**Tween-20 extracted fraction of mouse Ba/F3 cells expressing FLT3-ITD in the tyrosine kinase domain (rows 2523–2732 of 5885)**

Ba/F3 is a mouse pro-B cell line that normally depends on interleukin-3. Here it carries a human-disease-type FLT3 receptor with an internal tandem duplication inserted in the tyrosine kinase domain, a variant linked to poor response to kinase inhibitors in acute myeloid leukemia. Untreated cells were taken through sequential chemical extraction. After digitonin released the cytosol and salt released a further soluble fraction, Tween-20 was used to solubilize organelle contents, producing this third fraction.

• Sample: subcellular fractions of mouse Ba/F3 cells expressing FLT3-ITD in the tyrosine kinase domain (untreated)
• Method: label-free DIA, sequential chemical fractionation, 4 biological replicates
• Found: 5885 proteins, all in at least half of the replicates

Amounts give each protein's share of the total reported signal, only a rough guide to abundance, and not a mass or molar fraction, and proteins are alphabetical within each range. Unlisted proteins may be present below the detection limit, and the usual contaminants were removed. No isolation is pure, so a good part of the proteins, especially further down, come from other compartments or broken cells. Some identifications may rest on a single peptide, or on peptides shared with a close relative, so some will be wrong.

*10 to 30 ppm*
• Aamp
• Adk Adenosine kinase | usual location: nucleus and cytoplasm
• Adprhl2
• Akap8 A-kinase anchor protein 8 | usual location: nucleus and nucleolus
• Amfr E3 ubiquitin-protein ligase AMFR | usual location: endoplasmic reticulum
• Ap2a2 AP-2 complex subunit alpha-2 | usual location: cell membrane and membrane
• Apaf1 Apoptotic protease-activating factor 1 | usual location: cytoplasm
• Apbb1ip Amyloid beta A4 precursor protein-binding family B member 1-interacting protein | usual location: cell membrane and cell projection
• Aqr RNA helicase aquarius | usual location: nucleus and nucleoplasm
• Arhgap6 Rho GTPase-activating protein 6 | usual location: cytoplasm
• Arl6 ADP-ribosylation factor-like protein 6 | usual location: cell projection and cilium membrane
• Atp11b Phospholipid-transporting ATPase IF | usual location: recycling endosome membrane and early endosome
• Atp1a2 Sodium/potassium-transporting ATPase subunit alpha-2 | usual location: membrane and cell membrane
• Atrx Transcriptional regulator ATRX | usual location: nucleus and chromosome
• AW551984 von Willebrand factor A domain-containing protein 5A
• Bag5 BAG family molecular chaperone regulator 5
• Bak1 Bcl-2 homologous antagonist/killer | usual location: mitochondrion
• Bccip BRCA2 and CDKN1A-interacting protein | usual location: nucleus and cytoplasm
• Bloc1s1 Biogenesis of lysosome-related organelles complex 1 subunit 1 | usual location: mitochondrion and cytoplasm
• Blvra Biliverdin reductase A | usual location: cytoplasm and cytosol
• Bop1 Ribosome biogenesis protein BOP1 | usual location: nucleus and nucleolus
• Btf3l4 Transcription factor BTF3 homolog 4
• Bysl Bystin | usual location: cytoplasm and nucleus
• Cars
• Casp8 Caspase-8 | usual location: cytoplasm and nucleus
• Ccdc134 Coiled-coil domain-containing protein 134 | usual location: endoplasmic reticulum and secreted
• Ccny Cyclin-Y | usual location: cell membrane
• Cd2ap CD2-associated protein | usual location: cytoplasm and cytoskeleton
• Chaf1a Chromatin assembly factor 1 subunit A | usual location: nucleus
• Chchd4 Mitochondrial intermembrane space import and assembly protein 40 | usual location: mitochondrion
• Ciao2a Cytosolic iron-sulfur assembly component 2A | usual location: cytoplasm
• Ciao2b Cytosolic iron-sulfur assembly component 2B | usual location: nucleus and cytoplasm
• Cnnm3 Metal transporter CNNM3 | usual location: cell membrane
• Cox6b1 Cytochrome c oxidase subunit 6B1 | usual location: mitochondrion
• Ctps2 CTP synthase 2
• Cwc27 Spliceosome-associated protein CWC27 homolog | usual location: nucleus
• Cyfip2 Cytoplasmic FMR1-interacting protein 2 | usual location: cytoplasm and nucleus
• Dcaf8 DDB1- and CUL4-associated factor 8 | usual location: nucleus and cytoplasm
• Dctn6 Dynactin subunit 6 | usual location: cytoplasm and cytoskeleton
• Ddrgk1 DDRGK domain-containing protein 1 | usual location: endoplasmic reticulum
• Dennd4c DENN domain-containing protein 4C | usual location: cytoplasmic vesicle membrane and cell membrane
• Dhx16
• Dhx38
• Dis3 Exosome complex exonuclease RRP44 | usual location: cytoplasm and nucleus
• Dmxl1 DmX-like protein 1
• Dph6 Diphthine--ammonia ligase
• Dpm3 Dolichol-phosphate mannosyltransferase subunit 3 | usual location: endoplasmic reticulum
• Dpp7 Dipeptidyl peptidase 2 | usual location: lysosome and cytoplasmic vesicle
• Ebp 3-beta-hydroxysteroid-Delta(8),Delta(7)-isomerase | usual location: endoplasmic reticulum and nucleus
• Edc3 Enhancer of mRNA-decapping protein 3 | usual location: cytoplasm and p-body
• Eef1a2 Elongation factor 1-alpha 2 | usual location: endoplasmic reticulum
• Efr3a Protein EFR3 homolog A | usual location: cell membrane and cytoplasm
• Eif2b4 Translation initiation factor eIF2B subunit delta | usual location: cytoplasm and cytosol
• Emc2 ER membrane protein complex subunit 2 | usual location: endoplasmic reticulum
• Erlin2 Erlin-2 | usual location: endoplasmic reticulum
• Etv6 Transcription factor ETV6 | usual location: nucleus
• F2r Proteinase-activated receptor 1 | usual location: cell membrane
• Faah Fatty-acid amide hydrolase 1 | usual location: endoplasmic reticulum and Golgi
• Far1 Fatty acyl-CoA reductase 1 | usual location: peroxisome
• Fgfr1op2 FGFR1 oncogene partner 2 homolog | usual location: cytoplasm
• Fhl3 Four and a half LIM domains protein 3 | usual location: nucleus and cytoplasm
• Flii Protein flightless-1 homolog | usual location: nucleus and cytoplasm
• Frmd8 FERM domain-containing protein 8 | usual location: cytoplasm and cytosol
• Gar1 H/ACA ribonucleoprotein complex subunit 1 | usual location: nucleus and nucleolus
• Gatad2b Transcriptional repressor p66-beta | usual location: nucleus and chromosome
• Gatb Glutamyl-tRNA(Gln) amidotransferase subunit B, mitochondrial | usual location: mitochondrion
• Gk5 Glycerol kinase 5 | usual location: cytoplasm
• Gmip GEM-interacting protein
• Gphn Gephyrin | usual location: postsynaptic cell membrane and cell membrane
• Gpx1 Glutathione peroxidase 1 | usual location: cytoplasm and mitochondrion
• Grsf1 G-rich sequence factor 1 | usual location: mitochondrion
• Gsk3a Glycogen synthase kinase-3 alpha
• Gtf2e1 General transcription factor IIE subunit 1 | usual location: nucleus
• Gtpbp3 5-taurinomethyluridine-[tRNA] synthase subunit GTPB3, mitochondrial | usual location: mitochondrion
• Gxylt1 Glucoside xylosyltransferase 1 | usual location: membrane
• Hccs Holocytochrome c-type synthase | usual location: mitochondrion and membrane
• Hdac2 Histone deacetylase 2 | usual location: nucleus and cytoplasm
• Heatr1
• Hikeshi Protein Hikeshi | usual location: cytoplasm and cytosol
• Hist1h1a
• Hpf1 Histone PARylation factor 1 | usual location: chromosome and nucleus
• Hs2st1 Heparan sulfate 2-O-sulfotransferase 1 | usual location: Golgi
• Irak3 Interleukin-1 receptor-associated kinase 3 | usual location: cytoplasm and nucleus
• Iws1 Protein IWS1 homolog | usual location: nucleus
• Jpt1 Jupiter microtubule associated homolog 1 | usual location: nucleus and cytoplasm
• Jund Transcription factor JunD | usual location: nucleus
• Kdm3a Lysine-specific demethylase 3A | usual location: cytoplasm and nucleus
• Klhdc4 Kelch domain-containing protein 4
• Larp7 La-related protein 7 | usual location: nucleus and nucleoplasm
• Llph Protein LLP homolog | usual location: nucleus and nucleolus
• Lmna Prelamin-A/C | usual location: nucleus and nucleoplasm
• Man2a1 Alpha-mannosidase 2 | usual location: Golgi
• Map4 Microtubule-associated protein 4 | usual location: cytoplasm and cytoskeleton
• Mat2b Methionine adenosyltransferase 2 subunit beta
• Mettl26 Methyltransferase-like 26
• Mfsd10 Major facilitator superfamily domain-containing protein 10 | usual location: nucleus and cell membrane
• Mri1 Methylthioribose-1-phosphate isomerase | usual location: cytoplasm and nucleus
• Mrpl11 Large ribosomal subunit protein uL11m | usual location: mitochondrion
• Mrpl17 Large ribosomal subunit protein bL17m | usual location: mitochondrion
• Mrpl22 Large ribosomal subunit protein uL22m | usual location: mitochondrion
• Mrpl43 Large ribosomal subunit protein mL43 | usual location: mitochondrion
• Mrpl47 Large ribosomal subunit protein uL29m | usual location: mitochondrion
• Mrpl49 Large ribosomal subunit protein mL49 | usual location: mitochondrion
• Mrpl58 Large ribosomal subunit protein mL62 | usual location: mitochondrion
• Mrps10 Small ribosomal subunit protein uS10m | usual location: mitochondrion
• Mrps18a Large ribosomal subunit protein mL66 | usual location: mitochondrion
• Mrps30 Large ribosomal subunit protein mL65 | usual location: mitochondrion
• Mtco2 Cytochrome c oxidase subunit 2 | usual location: mitochondrion
• Mtor Serine/threonine-protein kinase mTOR | usual location: lysosome and endoplasmic reticulum
• Mvb12a Multivesicular body subunit 12A | usual location: cytoplasm and cytoskeleton
• Mvd Diphosphomevalonate decarboxylase | usual location: cytoplasm
• Nbas
• Ncaph Condensin complex subunit 2 | usual location: nucleus and cytoplasm
• Ncln BOS complex subunit NCLN | usual location: endoplasmic reticulum
• Ncor1 Nuclear receptor corepressor 1 | usual location: nucleus
• Ndufa10 NADH dehydrogenase [ubiquinone] 1 alpha subcomplex subunit 10, mitochondrial | usual location: mitochondrion
• Nek7 Serine/threonine-protein kinase Nek7 | usual location: nucleus and cytoplasm
• Nt5dc3 5'-nucleotidase domain-containing protein 3
• Nup210 Nuclear pore membrane glycoprotein 210 | usual location: nucleus and nuclear pore complex
• Pdhx Pyruvate dehydrogenase protein X component, mitochondrial | usual location: mitochondrion
• Pfdn5 Prefoldin subunit 5 | usual location: nucleus
• Pgs1 CDP-diacylglycerol--glycerol-3-phosphate 3-phosphatidyltransferase, mitochondrial | usual location: mitochondrion
• Pigt GPI-anchor transamidase component PIGT | usual location: endoplasmic reticulum
• Pik3cg Phosphatidylinositol 4,5-bisphosphate 3-kinase catalytic subunit gamma isoform | usual location: cytoplasm and cell membrane
• Pip4k2a Phosphatidylinositol 5-phosphate 4-kinase type-2 alpha | usual location: cell membrane and nucleus
• Pkn1 Serine/threonine-protein kinase N1 | usual location: cytoplasm and nucleus
• Plekhf1 Pleckstrin homology domain-containing family F member 1 | usual location: nucleus and cytoplasm
• Pnp Purine nucleoside phosphorylase | usual location: cytoplasm
• Polr2h DNA-directed RNA polymerases I, II, and III subunit RPABC3 | usual location: nucleus and nucleolus
• Pop1
• Ppil4 Peptidyl-prolyl cis-trans isomerase-like 4 | usual location: nucleus
• Ppm1b Protein phosphatase 1B | usual location: cytoplasm and cytosol
• Ppp1r12a Protein phosphatase 1 regulatory subunit 12A | usual location: cytoplasm and cytoskeleton
• Ppp2r5a Serine/threonine-protein phosphatase 2A 56 kDa regulatory subunit alpha isoform | usual location: cytoplasm and nucleus
• Prkcd Protein kinase C delta type | usual location: cytoplasm and perinuclear region
• Prpf38b Pre-mRNA-splicing factor 38B | usual location: nucleus
• Prpsap1 Phosphoribosyl pyrophosphate synthase-associated protein 1
• Prpsap2 Phosphoribosyl pyrophosphate synthase-associated protein 2
• Ptpn7 Tyrosine-protein phosphatase non-receptor type 7 | usual location: cytoplasm and cytoskeleton
• Pygb Glycogen phosphorylase, brain form
• Qars
• Rab31 Ras-related protein Rab-31 | usual location: early endosome and Golgi
• Rap1gds1 Rap1 GTPase-GDP dissociation stimulator 1 | usual location: cytoplasm and cytosol
• Rasal3 RAS protein activator like-3 | usual location: cytoplasm and cell cortex
• Rbm6
• Rbpms2 RNA-binding protein with multiple splicing 2 | usual location: cytoplasm and nucleus
• Rela Transcription factor p65 | usual location: nucleus and cytoplasm
• Rnf114 E3 ubiquitin-protein ligase RNF114 | usual location: cytoplasm and nucleus
• Rnf2 E3 ubiquitin-protein ligase RING2 | usual location: nucleus and cytoplasm
• Rras Ras-related protein R-Ras | usual location: cell membrane
• Rrbp1 Ribosome-binding protein 1 | usual location: endoplasmic reticulum
• Runx1 Runt-related transcription factor 1 | usual location: nucleus
• Safb2 Scaffold attachment factor B2 | usual location: cytoplasm and nucleus
• Sart3 Spliceosome associated factor 3, U4/U6 recycling protein | usual location: nucleus and nucleoplasm
• Scaf8 SR-related and CTD-associated factor 8 | usual location: nucleus
• Scamp4 Secretory carrier-associated membrane protein 4 | usual location: membrane
• Sec61a1 Protein transport protein Sec61 subunit alpha isoform 1 | usual location: endoplasmic reticulum
• Sema4b Semaphorin-4B | usual location: membrane
• Slc12a9 Solute carrier family 12 member 9 | usual location: cell membrane and lysosome
• Slc1a4 Neutral amino acid transporter A | usual location: membrane and melanosome
• Slc25a4 ADP/ATP translocase 1 | usual location: mitochondrion and membrane
• Slc35a1 CMP-sialic acid transporter | usual location: Golgi
• Slc35b2 Adenosine 3'-phospho 5'-phosphosulfate transporter 1 | usual location: Golgi
• Slc4a1ap
• Smim12 Small integral membrane protein 12 | usual location: membrane
• Sms Spermine synthase
• Sord Sorbitol dehydrogenase | usual location: mitochondrion and cell projection
• Spns2 Sphingosine-1-phosphate transporter SPNS2 | usual location: cell membrane and endosome membrane
• Stat1 Signal transducer and activator of transcription 1 | usual location: cytoplasm and nucleus
• Stoml2 Stomatin-like protein 2, mitochondrial | usual location: cell membrane and mitochondrion
• Strn3 Striatin-3 | usual location: cytoplasm and membrane
• Strn4 Striatin-4 | usual location: cytoplasm and membrane
• Stxbp4 Syntaxin-binding protein 4 | usual location: cytoplasm
• Supt6h Transcription elongation factor SPT6 | usual location: nucleus
• Supv3l1 ATP-dependent RNA helicase SUPV3L1, mitochondrial | usual location: nucleus and mitochondrion
• Svil Supervillin | usual location: cell membrane and cytoplasm
• Syne2 Nesprin-2 | usual location: nucleus and sarcoplasmic reticulum membrane
• Tacc3 Transforming acidic coiled-coil-containing protein 3 | usual location: cytoplasm and cytoskeleton
• Tbc1d23 TBC1 domain family member 23 | usual location: Golgi and cytoplasmic vesicle
• Tcirg1
• Tes Testin | usual location: cytoplasm and cell junction
• Thoc7 THO complex subunit 7 homolog | usual location: cytoplasm and nucleus
• Timm9 Mitochondrial import inner membrane translocase subunit Tim9 | usual location: mitochondrion
• Tk1 Thymidine kinase, cytosolic | usual location: cytoplasm
• Tm9sf1 Transmembrane 9 superfamily member 1 | usual location: lysosome and cytoplasmic vesicle
• Tmco1 Calcium load-activated calcium channel | usual location: endoplasmic reticulum and Golgi
• Tmem106b Transmembrane protein 106B | usual location: late endosome membrane and lysosome
• Tnpo2 Transportin-2 | usual location: cytoplasm and nucleus
• Ttc21b Tetratricopeptide repeat protein 21B | usual location: cytoplasm and cytoskeleton
• Ttc27 Tetratricopeptide repeat protein 27
• Ttll12 Tubulin--tyrosine ligase-like protein 12 | usual location: cytoplasm and midbody
• Tuba1c Tubulin alpha-1C chain | usual location: cytoplasm and cytoskeleton
• Ubtf Nucleolar transcription factor 1 | usual location: nucleus and nucleolus
• Uqcr11 Cytochrome b-c1 complex subunit 10 | usual location: mitochondrion
• Uqcrfs1 Cytochrome b-c1 complex subunit Rieske, mitochondrial | usual location: mitochondrion
• Vav1 Proto-oncogene vav
• Vkorc1l1 Vitamin K epoxide reductase complex subunit 1-like protein 1 | usual location: endoplasmic reticulum
• Vps33b Vacuolar protein sorting-associated protein 33B | usual location: late endosome membrane and lysosome
• Vps45 Vacuolar protein sorting-associated protein 45 | usual location: Golgi and endosome membrane
• Washc1 WASH complex subunit 1 | usual location: early endosome membrane and recycling endosome membrane
• Wbp2 WW domain-binding protein 2 | usual location: cytoplasm and nucleus
• Wdfy4 WD repeat- and FYVE domain-containing protein 4 | usual location: early endosome and endoplasmic reticulum
• Wdr55 WD repeat-containing protein 55 | usual location: nucleus and nucleolus
• Wdr70 WD repeat-containing protein 70
• Wtap Pre-mRNA-splicing regulator WTAP | usual location: nucleus and nucleoplasm
• Xab2 Pre-mRNA-splicing factor SYF1 | usual location: nucleus
• Ylpm1 YLP motif-containing protein 1 | usual location: nucleus
• Yy1 Transcriptional repressor protein YY1 | usual location: nucleus and cytoplasm
• Zc3h14 Zinc finger CCCH domain-containing protein 14 | usual location: nucleus
• Zdhhc5 Palmitoyltransferase ZDHHC5 | usual location: cell membrane